Equus caballus Hsp90 co-chaperone Cdc37 (CDC37) [A0A9L0S7L3]

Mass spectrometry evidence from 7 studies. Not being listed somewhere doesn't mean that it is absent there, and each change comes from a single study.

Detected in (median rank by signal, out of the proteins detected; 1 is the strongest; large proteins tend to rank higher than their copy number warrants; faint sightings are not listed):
myofibroblasts | #370 of 3200 (1 study)
right ventricle | #970 of 4600 (1 study)
endometrium | #670 of 2000 (1 study)
articular cartilage | #900 of 3000 (1 study)
left atrium | #930 of 3100 (3 studies, 600 to 1500)
superficial digital flexor tendon | #1300 of 4600 (1 study)
right atrium | #1300 of 3900 (2 studies, 860 to 1700)
left ventricle | #1300 of 3600 (2 studies, 940 to 1600)
deep digital flexor tendon | #1500 of 3900 (1 study)
common digital extensor tendon | #1600 of 3800 (1 study)